## Interactors of TMEM106B zinc-binding mutant C61S/C64S versus wild type in human HEK293T cells

Anti-FLAG pull-downs of 3xFLAG-tagged TMEM106B were compared between two baits expressed in HEK293T cells. One carried cysteine-to-serine substitutions (C61S/C64S) that disrupt a cytosolic zinc-coordination motif; the other was the wild-type protein. The motif mediates zinc-dependent dimerization of TMEM106B's N-terminal region.

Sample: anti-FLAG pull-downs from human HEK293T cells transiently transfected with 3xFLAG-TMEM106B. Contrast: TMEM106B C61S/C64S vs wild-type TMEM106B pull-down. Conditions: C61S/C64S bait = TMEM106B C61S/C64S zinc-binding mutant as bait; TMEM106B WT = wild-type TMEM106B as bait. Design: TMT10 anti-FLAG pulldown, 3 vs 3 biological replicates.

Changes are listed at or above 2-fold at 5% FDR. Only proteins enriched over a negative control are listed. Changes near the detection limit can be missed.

Of 1293 proteins compared, none was higher and 1 lower in “C61S/C64S bait” than in “TMEM106B WT”.

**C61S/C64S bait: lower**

| gene | fold | same direction in |
| --- | --- | --- |
| DSC2 | 2.3x | 3/3 |

Desmocollin-2, a desmosomal cadherin, is the one protein that passes the test as recovered less with the zinc-binding mutant. This hints at an association that may depend on the zinc motif; other associations do not pass the test for a difference.